Title: Proteins of kidney lysosome-enriched fractions from legumain (AEP) knockout and wild-type mice

Lysosome-enriched fractions were prepared from kidneys of mice lacking asparaginyl endopeptidase (AEP, legumain) and from wild-type mice. AEP is a lysosomal cysteine protease that cleaves after asparagine, and mice lacking it develop pale kidneys with overgrowth of proximal tubule epithelium. Each sample was mixed with a common reference of kidney lysosomes from wild-type mice raised on a heavy-lysine diet, so that all samples could be compared with the same standard.

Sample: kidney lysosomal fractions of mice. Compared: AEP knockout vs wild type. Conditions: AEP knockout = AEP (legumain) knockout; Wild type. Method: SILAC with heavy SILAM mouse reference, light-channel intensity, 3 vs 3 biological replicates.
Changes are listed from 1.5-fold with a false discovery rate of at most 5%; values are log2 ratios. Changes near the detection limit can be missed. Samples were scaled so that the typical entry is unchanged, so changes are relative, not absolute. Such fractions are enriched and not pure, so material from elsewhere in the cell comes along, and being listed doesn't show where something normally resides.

Of 1179 proteins compared, 56 were higher and 33 lower in “AEP knockout” than in “Wild type”.

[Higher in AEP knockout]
- Ttr (Transthyretin)  +5.6, 3/3 agree, q=2e-06
- Serpinc1 (Antithrombin-III)  +5.4, 3/3 agree, q=9e-05
- Rnase6 (Ribonuclease K6)  +5.4, 3/3 agree, q=0.007
- Chia (Acidic mammalian chitinase)  +5.3, 3/3 agree, q=6e-05
- Sod1 (Superoxide dismutase [Cu-Zn])  +5.1, 3/3 agree, q=8e-06
- Chil3 (Chitinase-like protein 3)  +4.7, 3/3 agree, q=2e-06
- Rbp4 (Retinol-binding protein 4)  +4.6, 3/3 agree, q=3e-05
- Mup8 (Major urinary protein 5)  +4.2, 2/2 agree, q=0.02
- Crot (Peroxisomal carnitine O-octanoyltransferase)  +2.6, 3/3 agree, q=2e-05
- Acyp2 (Acylphosphatase-2)  +2.5, 3/3 agree, q=0.02
- Hexa (Beta-hexosaminidase subunit alpha)  +2.5, 3/3 agree, q=0.002
- Mup14 (Major urinary protein 12)  +2.4, 3/3 agree, q=7e-06
- Ctsl (Procathepsin L)  +2.3, 3/3 agree, q=3e-05
- Lyz2 (Lysozyme C-2)  +2.2, 3/3 agree, q=2e-06
- Acox2 (Peroxisomal acyl-coenzyme A oxidase 2)  +2.2, 3/3 agree, q=5e-05
- Apoa4 (Apolipoprotein A-IV)  +2.2, 3/3 agree, q=9e-05
- Acot4 (Peroxisomal succinyl-coenzyme A thioesterase)  +2.0, 3/3 agree, q=0.0003
- Cat (Catalase)  +1.9, 3/3 agree, q=2e-06
- Nudt7 (Peroxisomal coenzyme A diphosphatase NUDT7)  +1.9, 3/3 agree, q=0.01
- Scp2 (Sterol carrier protein 2)  +1.7, 3/3 agree, q=9e-05
- Manba (Beta-mannosidase)  +1.7, 3/3 agree, q=0.001
- Pipox (Peroxisomal sarcosine oxidase)  +1.7, 3/3 agree, q=0.006
- Gm2a (Ganglioside GM2 activator)  +1.6, 3/3 agree, q=0.0007
- Nudt19 (Acyl-coenzyme A diphosphatase NUDT19)  +1.5, 3/3 agree, q=0.0001
- Acot8 (Acyl-coenzyme A thioesterase 8)  +1.5, 3/3 agree, q=0.003
- Ctbs (Di-N-acetylchitobiase)  +1.5, 3/3 agree, q=0.04
- Acaa1a (3-ketoacyl-CoA thiolase A, peroxisomal)  +1.5, 3/3 agree, q=0.003
- Hao2 (2-Hydroxyacid oxidase 2)  +1.4, 3/3 agree, q=9e-05
- Gpx3 (Glutathione peroxidase 3)  +1.4, 3/3 agree, q=0.007
- Ambp (Protein AMBP)  +1.4, 3/3 agree, q=0.005
- Ephx2 (Bifunctional epoxide hydrolase 2)  +1.3, 3/3 agree, q=0.0003
- Acaa1b (3-ketoacyl-CoA thiolase B, peroxisomal)  +1.3, 3/3 agree, q=0.0007
- Ctsb (Cathepsin B)  +1.3, 3/3 agree, q=0.003
- Ifi30 (Gamma-interferon-inducible lysosomal thiol reductase)  +1.2, 3/3 agree, q=0.03
- Hacl1 (2-hydroxyacyl-CoA lyase 1)  +1.2, 3/3 agree, q=0.005
- Gns (N-acetylglucosamine-6-sulfatase)  +1.1, 3/3 agree, q=0.006
- Acox1 (Peroxisomal acyl-coenzyme A oxidase 1)  +1.1, 3/3 agree, q=0.0001
- Acnat1 (Acyl-coenzyme A amino acid N-acyltransferase 1)  +1.1, 3/3 agree, q=0.0007
- Npc2 (NPC intracellular cholesterol transporter 2)  +1.1, 3/3 agree, q=0.0003
- Mfsd1 (Lysosomal dipeptide transporter MFSD1)  +1.0, 3/3 agree, q=0.04
- Hexb (Beta-hexosaminidase subunit beta)  +1.0, 3/3 agree, q=0.001
- Tpp1 (Tripeptidyl-peptidase 1)  +1.0, 3/3 agree, q=0.004
- Rnaset2 (Ribonuclease T2)  +0.8, 3/3 agree, q=0.01
- Ptgds (Prostaglandin-H2 D-isomerase)  +0.8, 3/3 agree, q=0.03
- Hsd17b4 (Peroxisomal multifunctional enzyme type 2)  +0.8, 3/3 agree, q=0.002
- Ehhadh (Peroxisomal bifunctional enzyme)  +0.8, 3/3 agree, q=0.0003
- Calr (Calreticulin)  +0.7, 3/3 agree, q=0.02
- Dao (D-amino-acid oxidase)  +0.7, 3/3 agree, q=0.03
- Dpp7 (Dipeptidyl peptidase 2)  +0.7, 3/3 agree, q=0.03
- Dhrs4 (Dehydrogenase/reductase SDR family member 4)  +0.6, 3/3 agree, q=0.003
- Scpep1 (Retinoid-inducible serine carboxypeptidase)  +0.6, 3/3 agree, q=0.04

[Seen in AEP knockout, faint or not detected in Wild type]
- Reg3b (Regenerating islet-derived protein 3-beta)  3/3 replicates
- Ggh (Gamma-glutamyl hydrolase)  3/3 replicates
- Reg3g (Regenerating islet-derived protein 3-gamma)  3/3 replicates
- Lyz1 (Lysozyme C-1)  3/3 replicates
- Sccpdh (Saccharopine dehydrogenase-like oxidoreductase)  3/3 replicates

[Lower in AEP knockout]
- Tcn2 (Transcobalamin-2)  -3.1, 3/3 agree, q=3e-05
- Lamtor1 (Ragulator complex protein LAMTOR1)  -2.4, 3/3 agree, q=0.003
- Cd36 (Platelet glycoprotein 4)  -2.0, 2/2 agree, q=0.01
- Papss2 (Bifunctional 3'-phosphoadenosine 5'-phosphosulfate synthase 2)  -2.0, 3/3 agree, q=0.02
- Obp1b (Odorant-binding protein 1b)  -1.7, 3/3 agree, q=0.03
- Ngp (Neutrophilic granule protein)  -1.5, 3/3 agree, q=0.05
- Hba (Hemoglobin subunit alpha)  -1.3, 3/3 agree, q=0.03
- Mep1a (Meprin A subunit alpha)  -1.2, 3/3 agree, q=0.0007
- Slc5a2 (Sodium/glucose cotransporter 2)  -1.2, 3/3 agree, q=0.002
- Fabp4 (Fatty acid-binding protein, adipocyte)  -1.1, 3/3 agree, q=0.04
- Gsta1/Gsta2 (Glutathione S-transferase A1)  -1.1, 3/3 agree, q=0.04
- Rplp2 (Large ribosomal subunit protein P2)  -1.1, 3/3 agree, q=0.03
- Snap23 (Synaptosomal-associated protein 23)  -1.1, 3/3 agree, q=0.04
- Ociad1 (OCIA domain-containing protein 1)  -1.1, 3/3 agree, q=0.008
- Slc17a3  -1.1, 3/3 agree, q=0.03
- Slc6a19 (Sodium-dependent neutral amino acid transporter B(0)AT1)  -1.1, 3/3 agree, q=0.02
- Umod (Uromodulin)  -1.0, 3/3 agree, q=0.03
- Lamtor2 (Ragulator complex protein LAMTOR2)  -1.0, 3/3 agree, q=0.05
- Slc3a1 (Amino acid transporter heavy chain SLC3A1)  -1.0, 3/3 agree, q=0.02
- Ahcy (Adenosylhomocysteinase)  -1.0, 3/3 agree, q=0.007
- Gss (Glutathione synthetase)  -0.9, 3/3 agree, q=0.04
- Gnb2 (Guanine nucleotide-binding protein G(I)/G(S)/G(T) subunit beta-2)  -0.9, 3/3 agree, q=0.04
- Khk (Ketohexokinase)  -0.9, 3/3 agree, q=0.05
- Nherf1 (Na(+)/H(+) exchange regulatory cofactor NHE-RF1)  -0.8, 3/3 agree, q=0.03
- Yme1l1 (ATP-dependent zinc metalloprotease YME1L1)  -0.8, 3/3 agree, q=0.03
- Rmdn3 (Regulator of microtubule dynamics protein 3)  -0.8, 3/3 agree, q=0.04
- Tkfc (Triokinase/FMN cyclase)  -0.7, 3/3 agree, q=0.05
- Acy3 (N-acyl-aromatic-L-amino acid amidohydrolase (carboxylate-forming))  -0.7, 3/3 agree, q=0.003
- Pdzk1 (Na(+)/H(+) exchange regulatory cofactor NHE-RF3)  -0.7, 3/3 agree, q=0.02
- Ddt (D-dopachrome decarboxylase)  -0.7, 3/3 agree, q=0.04
- Tubb4b/Tubb4a (Tubulin beta-4B chain)  -0.7, 3/3 agree, q=0.02
- Ass1 (Argininosuccinate synthase)  -0.6, 3/3 agree, q=0.004
- Selenbp1/Selenbp2 (Methanethiol oxidase)  -0.6, 3/3 agree, q=0.01

Lysosomal hydrolases (Hexa, Hexb, Ctsl, Manba, Gm2a) and many peroxisomal enzymes (Cat, Acox2, Crot, Acaa1a) are higher in the knockout; peroxisomes sediment with lysosomes, so these fractions are not pure lysosomes. Several of the largest increases are plasma proteins that are filtered and taken up by proximal tubule cells (Ttr, Rbp4, Serpinc1), consistent with endocytosed cargo persisting when a lysosomal protease is missing. Hemoglobin and the neutrophil protein Ngp are lower, which may reflect differing blood content between kidneys.